== Cer 42:4;O2 ==

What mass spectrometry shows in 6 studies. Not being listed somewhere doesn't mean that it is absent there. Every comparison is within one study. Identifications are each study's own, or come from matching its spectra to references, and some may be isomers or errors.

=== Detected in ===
liver (Mus musculus)  2 studies
skeletal muscle (Danio rerio)  1 study
blood plasma (Homo sapiens)  1 study
RCC4 cells (Homo sapiens)  1 study
heart (Mus musculus)  1 study
brain (Mus musculus)  1 study